## LOC103644387 (1,3-beta-glucan synthase), Zea mays [A0A1D6JLI8]

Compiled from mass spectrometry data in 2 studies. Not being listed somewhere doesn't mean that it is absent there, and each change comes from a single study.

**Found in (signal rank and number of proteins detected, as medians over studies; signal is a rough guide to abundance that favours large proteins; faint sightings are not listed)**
root | no. 670 of 990 (1 study)

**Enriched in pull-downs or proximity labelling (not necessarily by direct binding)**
streptavidin pull-downs from shoot apices of maize plants treated with biotin vs streptavidin pull-downs from shoot apices of maize non-transgenic plants treated with biotin | FEA3-TurboID pull-down vs non-transgenic pull-down | quantified only in FEA3-Turbo (n=3)
streptavidin pull-downs from shoot apices of maize plants treated with biotin vs streptavidin pull-downs from shoot apices of maize non-transgenic plants treated with biotin | BAM1D-TurboID pull-down vs non-transgenic pull-down | quantified only in BAM1D-Turbo (n=3)